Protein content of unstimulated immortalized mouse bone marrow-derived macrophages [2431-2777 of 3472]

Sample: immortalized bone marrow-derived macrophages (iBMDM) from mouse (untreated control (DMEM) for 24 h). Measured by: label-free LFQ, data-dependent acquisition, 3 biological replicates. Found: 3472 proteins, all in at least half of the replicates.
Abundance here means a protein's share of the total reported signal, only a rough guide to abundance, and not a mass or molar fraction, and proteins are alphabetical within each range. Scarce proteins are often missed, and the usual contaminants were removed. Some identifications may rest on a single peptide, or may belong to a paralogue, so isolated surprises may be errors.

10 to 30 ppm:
gene,protein_name
0610012G03Rik,RIKEN cDNA 0610012G03 gene
Aacs,Acetoacetyl-CoA synthetase
Aarsd1,Alanyl-tRNA editing protein Aarsd1
Abcf3,ATP-binding cassette sub-family F member 3
Abitram,Protein Abitram
Acad8,"Isobutyryl-CoA dehydrogenase, mitochondrial"
Acap2,"Arf-GAP with coiled-coil, ANK repeat and PH domain-containing protein 2"
Acbd3,Golgi resident protein GCP60
Acsl1,Long-chain-fatty-acid--CoA ligase 1
Acy1,Aminoacylase-1
Adam9,Disintegrin and metalloproteinase domain-containing protein 9
Adap1,ArfGAP with dual PH domains 1
Adar,Double-stranded RNA-specific adenosine deaminase
Adnp,Activity-dependent neuroprotector homeobox protein
Ado,2-aminoethanethiol dioxygenase
Agk,"Acylglycerol kinase, mitochondrial"
Agtpbp1,Cytosolic carboxypeptidase 1
Ahcyl1,S-adenosylhomocysteine hydrolase-like protein 1
Aida,"Axin interactor, dorsalization-associated protein"
Akr1b10,"Aldo-keto reductase family 1, member B10 (aldose reductase)"
Akr1b7,Aldo-keto reductase family 1 member B7
Akt1s1,Proline-rich AKT1 substrate 1
Aldh1l1,Cytosolic 10-formyltetrahydrofolate dehydrogenase
Alkbh5,RNA demethylase ALKBH5
Ankhd1,Ankyrin repeat and KH domain-containing 1
Anks1a,Ankyrin repeat and SAM domain-containing protein 1A
Apoo,MICOS complex subunit Mic26
Arfgap3,ADP-ribosylation factor GTPase-activating protein 3
Arhgap18,Rho GTPase-activating protein 18
Asl,Argininosuccinate lyase
Bcas3,BCAS3 microtubule associated cell migration factor
Bloc1s1,Biogenesis of lysosome-related organelles complex 1 subunit 1
Bloc1s5,Biogenesis of lysosome-related organelles complex 1 subunit 5
Camk2g,Calcium/calmodulin-dependent protein kinase type II subunit gamma
Capns1,Calpain small subunit 1
Card9,Caspase recruitment domain-containing protein 9
Carm1,Histone-arginine methyltransferase CARM1
Cbr4,3-oxoacyl-[acyl-carrier-protein] reductase
Cbx1,Chromobox protein homolog 1
Cc2d1a,Coiled-coil and C2 domain-containing protein 1A
Ccdc9,Coiled-coil domain-containing protein 9
Ccnt1,Cyclin-T1
Cd180,CD180 antigen
Cd40,Tumor necrosis factor receptor superfamily member 5
Cd47,Leukocyte surface antigen CD47
Cd72,B-cell differentiation antigen CD72
Cd84,SLAM family member 5
Cdc40,Pre-mRNA-processing factor 17
Cdk6,Cyclin-dependent kinase 6
Cdkn1a,Cyclin-dependent kinase inhibitor 1
Cebpd,CCAAT/enhancer-binding protein delta
Celf1,CUGBP Elav-like family member 1
Cenpe,Centromere-associated protein E
Chchd1,Small ribosomal subunit protein mS37
Chd1,Chromodomain-helicase-DNA-binding protein 1
Ckap5,Cytoskeleton-associated protein 5
Clec4a1,"C-type lectin domain family 4, member a1"
Cnot3,CCR4-NOT transcription complex subunit 3
Coa6,Cytochrome c oxidase assembly factor 6 homolog
Cog1,Conserved oligomeric Golgi complex subunit 1
Commd10,COMM domain-containing protein 10
Copg2,Coatomer subunit gamma-2
Cops4,COP9 signalosome complex subunit 4
Cpeb4,Cytoplasmic polyadenylation element-binding protein 4
Cryl1,Lambda-crystallin homolog
Cryzl1,Quinone oxidoreductase-like protein 1
Ctbp2,C-terminal-binding protein 2
Ctnna1,Catenin alpha-1
Cul4b,Cullin-4B
Cyria,CYFIP-related Rac1 interactor A
Dap,Death-associated protein 1
Dctn5,Dynactin subunit 5
Ddb1,DNA damage-binding protein 1
Ddx27,Probable ATP-dependent RNA helicase DDX27
Ddx31,ATP-dependent DNA helicase DDX31
Ddx41,Probable ATP-dependent RNA helicase DDX41
Dhrs7b,Dehydrogenase/reductase SDR family member 7B
Dhx36,ATP-dependent DNA/RNA helicase DHX36
Dis3,Exosome complex exonuclease RRP44
Dnajb1,DnaJ homolog subfamily B member 1
Dock7,Dedicator of cytokinesis protein 7
Dok2,Docking protein 2
Dph1,2-(3-amino-3-carboxypropyl)histidine synthase subunit 1
Dynll2,"Dynein light chain 2, cytoplasmic"
Dynlt1,Dynein light chain Tctex-type 1
Edc3,Enhancer of mRNA-decapping protein 3
Emc8,ER membrane protein complex subunit 8
Eno3,Beta-enolase
Ephx1,Epoxide hydrolase 1
Esf1,ESF1 homolog
Etfrf1,Electron transfer flavoprotein regulatory factor 1
Faim,Fas apoptotic inhibitory molecule 1
Fam107b,Protein FAM107B
Fcgr3,Low affinity immunoglobulin gamma Fc region receptor III
Fcgr4,Low affinity immunoglobulin gamma Fc region receptor III-A
Fcho2,F-BAR domain only protein 2
Fdx1,"Adrenodoxin, mitochondrial"
Fdx2,"Ferredoxin-2, mitochondrial"
Fer1l6,Fer-1-like 6 (C. elegans)
Foxk1,Forkhead box protein K1
Foxp1,Forkhead box protein P1
Gamt,Guanidinoacetate N-methyltransferase
Gbe1,"1,4-alpha-glucan-branching enzyme"
Gcat,"2-amino-3-ketobutyrate coenzyme A ligase, mitochondrial"
Gid8,Glucose-induced degradation protein 8 homolog
Gins3,DNA replication complex GINS protein PSF3
Glul,Glutamine synthetase
Gmds,"GDP-mannose 4,6 dehydratase"
Gmppa,Mannose-1-phosphate guanylyltransferase regulatory subunit alpha
Gng5,Guanine nucleotide-binding protein G(I)/G(S)/G(O) subunit gamma-5
Gon7,EKC/KEOPS complex subunit GON7
Gps2,G protein pathway suppressor 2
Gtf3c5,General transcription factor 3C polypeptide 5
Gtpbp1,GTP-binding protein 1
Gys1,"Glycogen [starch] synthase, muscle"
Hagh,"Hydroxyacylglutathione hydrolase, mitochondrial"
Heatr6,HEAT repeat-containing protein 6
Hsd17b10,3-hydroxyacyl-CoA dehydrogenase type-2
Hspbp1,Hsp70-binding protein 1
Hypk,Huntingtin-interacting protein K
Idi1,Isopentenyl-diphosphate Delta-isomerase 1
Ifi30,Gamma-interferon-inducible lysosomal thiol reductase
Ifit2,Interferon-induced protein with tetratricopeptide repeats 2
Ikbke,Inhibitor of nuclear factor kappa-B kinase subunit epsilon
Ikbkg,NF-kappa-B essential modulator
Imp4,U3 small nucleolar ribonucleoprotein protein IMP4
Impa2,Inositol monophosphatase 2
Incenp,Inner centromere protein
Ipo7,Importin-7
Irag2,"Inositol 1,4,5-triphosphate receptor associated 2"
Ireb2,Iron-responsive element-binding protein 2
Irf5,Interferon regulatory factor 5
Isca2,"Iron-sulfur cluster assembly 2 homolog, mitochondrial"
Isoc2a,Isochorismatase domain-containing protein 2A
Isy1,Pre-mRNA-splicing factor ISY1 homolog
Isyna1,Inositol-3-phosphate synthase 1
Itgb5,Integrin beta-5
Iws1,Protein IWS1 homolog
Klc2,Kinesin light chain 2
Klhdc4,Kelch domain-containing protein 4
Kpna2,Importin subunit alpha-1
Kpna6,Importin subunit alpha-7
Krr1,KRR1 small subunit processome component homolog
Lemd3,Inner nuclear membrane protein Man1
Lox,Protein-lysine 6-oxidase
Lrmda,Leucine-rich melanocyte differentiation-associated protein
Lrrfip2,Leucine-rich repeat flightless-interacting protein 2
LRWD1,Leucine-rich repeat and WD repeat-containing protein 1
Lsm1,U6 snRNA-associated Sm-like protein LSm1
Lsm2,U6 snRNA-associated Sm-like protein LSm2
Ltv1,Protein LTV1 homolog
Macrod1,ADP-ribose glycohydrolase MACROD1
Map3k3,Mitogen-activated protein kinase kinase kinase 3
Maz,Myc-associated zinc finger protein
Mdc1,Mediator of DNA damage checkpoint protein 1
Mdp1,Magnesium-dependent phosphatase 1
Me2,"NAD-dependent malic enzyme, mitochondrial"
Mea1,Male-enhanced antigen 1
Med11,Mediator of RNA polymerase II transcription subunit 11
Med15,Mediator of RNA polymerase II transcription subunit 15
Mgst1,Microsomal glutathione S-transferase 1
Micall2,MICAL-like protein 2
Micos13,MICOS complex subunit MIC13
Milr1,Allergin-1
Mink1,Misshapen-like kinase 1
Mitf,Microphthalmia-associated transcription factor
Mms22l,Protein MMS22-like
Mnat1,CDK-activating kinase assembly factor MAT1
Mphosph10,U3 small nucleolar ribonucleoprotein protein MPP10
Mpst,3-mercaptopyruvate sulfurtransferase
Mre11,Double-strand break repair protein MRE11
Mrpl1,Large ribosomal subunit protein uL1m
Mrpl16,Large ribosomal subunit protein uL16m
Mrpl20,Large ribosomal subunit protein bL20m
Mrpl21,Large ribosomal subunit protein bL21m
Mrpl32,Large ribosomal subunit protein bL32m
Mrpl42,Large ribosomal subunit protein mL42
Mrpl50,Large ribosomal subunit protein mL50
Mrpl53,Large ribosomal subunit protein mL53
Mrpl55,Large ribosomal subunit protein mL55
Mrps11,Small ribosomal subunit protein uS11m
Mrps15,Small ribosomal subunit protein uS15m
Mrps16,Small ribosomal subunit protein bS16m
Msh6,DNA mismatch repair protein Msh6
Msto1,Protein misato homolog 1
Mtco2,Cytochrome c oxidase subunit 2
Mtm1,Myotubularin
Naa20,N-alpha-acetyltransferase 20
Ndc1,Nucleoporin NDC1
Ndrg3,Protein NDRG3
Ndufa12,NADH dehydrogenase [ubiquinone] 1 alpha subcomplex subunit 12
Ndufs7,"NADH dehydrogenase [ubiquinone] iron-sulfur protein 7, mitochondrial"
Nelfa,Negative elongation factor A
Nomo1,BOS complex subunit NOMO1
Nrdc,Nardilysin
Nrp1,Neuropilin-1
Nsa2,Ribosome biogenesis protein NSA2 homolog
Ntmt1,N-terminal Xaa-Pro-Lys N-methyltransferase 1
Nub1,NEDD8 ultimate buster 1
Nup43,Nucleoporin Nup43
Ophn1,Oligophrenin-1
Otud4,OTU domain-containing protein 4
Oxr1,Oxidation resistance protein 1
Paf1,RNA polymerase II-associated factor 1 homolog
Pafah1b3,Platelet-activating factor acetylhydrolase IB subunit alpha1
Papss1,Bifunctional 3'-phosphoadenosine 5'-phosphosulfate synthase 1
Pbk,Lymphokine-activated killer T-cell-originated protein kinase
Pccb,"Propionyl-CoA carboxylase beta chain, mitochondrial"
Pcyt2,Ethanolamine-phosphate cytidylyltransferase
Pde12,"2',5'-phosphodiesterase 12"
Pds5a,Sister chromatid cohesion protein PDS5 homolog A
Pex19,Peroxisomal biogenesis factor 19
Pgm1,Phosphoglucomutase-1
Phf3,PHD finger protein 3
Phf8,Histone lysine demethylase PHF8
Phlda3,Pleckstrin homology-like domain family A member 3
Pik3r5,Phosphoinositide 3-kinase regulatory subunit 5
Pip4k2b,Phosphatidylinositol 5-phosphate 4-kinase type-2 beta
Pip5k1a,Phosphatidylinositol 4-phosphate 5-kinase type-1 alpha
Pir,Pirin
Plod1,"Procollagen-lysine,2-oxoglutarate 5-dioxygenase 1"
Plp2,Proteolipid protein 2
Plxna1,Plexin-A1
Pmm1,Phosphomannomutase 1
Pmvk,Phosphomevalonate kinase
Pofut1,GDP-fucose protein O-fucosyltransferase 1
Poglut1,Protein O-glucosyltransferase 1
Pole4,DNA polymerase epsilon subunit 4
Polr1c,DNA-directed RNA polymerases I and III subunit RPAC1
Polr1e,DNA-directed RNA polymerase I subunit RPA49
Polr1h,DNA-directed RNA polymerase I subunit RPA12
Polr2h,"DNA-directed RNA polymerases I, II, and III subunit RPABC3"
Ppa2,"Inorganic pyrophosphatase 2, mitochondrial"
Ppic,Peptidyl-prolyl cis-trans isomerase C
Ppme1,Protein phosphatase methylesterase 1
Ppp1r10,Serine/threonine-protein phosphatase 1 regulatory subunit 10
Ppp2r5d,Serine/threonine-protein phosphatase 2A 56 kDa regulatory subunit
Ppp2r5e,Serine/threonine-protein phosphatase 2A 56 kDa regulatory subunit epsilon isoform
Prcc,Papillary Renal Cell carcinoma (Translocation-associated)
Prkaca,cAMP-dependent protein kinase catalytic subunit alpha
Prps1l3,Ribose-phosphate diphosphokinase
Prune1,Exopolyphosphatase PRUNE1
Psmd5,26S proteasome non-ATPase regulatory subunit 5
Pten,"Phosphatidylinositol 3,4,5-trisphosphate 3-phosphatase and dual-specificity protein phosphatase PTEN"
Pter,N-acetyltaurine hydrolase
Pus7,Pseudouridylate synthase 7 homolog
Pygb,"Glycogen phosphorylase, brain form"
Q3TQI7,Splicing factor C9orf78 homolog
Q8R3Y5,Uncharacterized protein C19orf47 homolog
Qtrt1,Queuine tRNA-ribosyltransferase catalytic subunit 1
Rab21,Ras-related protein Rab-21
Rab5a,Ras-related protein Rab-5A
Rabep1,Rab GTPase-binding effector protein 1
Rabep2,Rab GTPase-binding effector protein 2
Rabgef1,Rab5 GDP/GTP exchange factor
Rabl3,Rab-like protein 3
Rad50,DNA repair protein RAD50
Ranbp9,Ran-binding protein 9
Rasa4,Ras GTPase-activating protein 4
Rassf2,Ras association domain-containing protein 2
Rassf4,Ras association domain-containing protein 4
Rbbp6,E3 ubiquitin-protein ligase RBBP6
Rbm26,RNA-binding protein 26
Rbm27,RNA-binding protein 27
Rcsd1,CapZ-interacting protein
Rela,Transcription factor p65
Rfc2,Replication factor C subunit 2
Riox1,Ribosomal oxygenase 1
Riox2,Ribosomal oxygenase 2
Rnf113a2,Ring finger protein 113A2
Rnf20,E3 ubiquitin-protein ligase BRE1A
Rpa3,Replication protein A 14 kDa subunit
Rpp25l,Ribonuclease P protein subunit p25-like protein
Rpp38,Ribonuclease P protein subunit p38
Rps19bp1,Active regulator of SIRT1
Rrp12,RRP12-like protein
Rsf1,Remodeling and spacing factor 1
Rsl24d1,Probable ribosome biogenesis protein RLP24
Rsu1,Ras suppressor protein 1
Runx1,Runt-related transcription factor 1
Sash1,SAM and SH3 domain-containing protein 1
Scamp1,Secretory carrier-associated membrane protein 1
Sec61b,Protein transport protein Sec61 subunit beta
Selenbp2,Selenium-binding protein 2
Sf3b6,Splicing factor 3B subunit 6
Shc1,SHC-transforming protein 1
Siglec12,Sialic acid-binding Ig-like lectin 12
Smarcad1,SWI/SNF-related matrix-associated actin-dependent regulator of chromatin subfamily A containing DEAD/H box 1
Smarcd2,SWI/SNF-related matrix-associated actin-dependent regulator of chromatin subfamily D member 2
Smpdl3b,Acid sphingomyelinase-like phosphodiesterase 3b
Soat1,Sterol O-acyltransferase 1
Sp1,Transcription factor Sp1
Speg,Striated muscle-specific serine/threonine-protein kinase
Spp1,Osteopontin
Sppl2a,Signal peptide peptidase-like 2A
Spryd7,SPRY domain-containing protein 7
Srsf4,Serine/arginine-rich splicing factor 4
Ssr4,Translocon-associated protein subunit delta
Stam2,Signal transducing adapter molecule 2
Strn3,Striatin-3
Sugp1,SURP and G-patch domain-containing protein 1
Sumf2,Inactive C-alpha-formylglycine-generating enzyme 2
Svil,Supervillin
Syf2,Pre-mRNA-splicing factor SYF2
Tacc3,Transforming acidic coiled-coil-containing protein 3
Tbc1d10b,TBC1 domain family member 10B
Tbc1d13,TBC1 domain family member 13
Tbcel,Tubulin-specific chaperone cofactor E-like protein
Tfip11,Tuftelin-interacting protein 11
Tigar,"Fructose-2,6-bisphosphatase TIGAR"
Timm50,Mitochondrial import inner membrane translocase subunit TIM50
Tjp2,Tight junction protein 2
Tlr7,Toll-like receptor 7
Tm9sf4,Transmembrane 9 superfamily member 4
Tnfaip8,Tumor necrosis factor alpha-induced protein 8
Trim30a,Tripartite motif-containing protein 30A
Trim33,E3 ubiquitin-protein ligase TRIM33
Trip10,Cdc42-interacting protein 4
Trip12,E3 ubiquitin-protein ligase TRIP12
Tsc22d4,TSC22 domain family protein 4
Tsnax,Translin-associated protein X
Uba6,Ubiquitin-like modifier-activating enzyme 6
Ubac1,Ubiquitin-associated domain-containing protein 1
Ubap1,Ubiquitin-associated protein 1
Ube2g1,Ubiquitin-conjugating enzyme E2 G1
Ube3a,Ubiquitin-protein ligase E3A
Ubn1,Ubinuclein-1
Ubr4,E3 ubiquitin-protein ligase UBR4
Ubxn7,UBX domain-containing protein 7
Uck1,Uridine-cytidine kinase 1
Usp4,Ubiquitin carboxyl-terminal hydrolase 4
Usp47,Ubiquitin carboxyl-terminal hydrolase 47
Vipas39,Spermatogenesis-defective protein 39 homolog
Vps33b,Vacuolar protein sorting-associated protein 33B
Wbp11,WW domain-binding protein 11
Wdr18,WD repeat-containing protein 18
Wdr26,WD repeat-containing protein 26
Wdr70,WD repeat-containing protein 70
Xylt2,Xylosyltransferase 2
Yju2,Splicing factor YJU2
Ypel5,Protein yippee-like 5
Ythdf3,YTH domain-containing family protein 3
Zfp36l2,mRNA decay activator protein ZFP36L2
Zfr,Zinc finger RNA-binding protein
Znf330,Zinc finger protein 330
Znf830,Zinc finger protein 830
Znrf2,E3 ubiquitin-protein ligase ZNRF2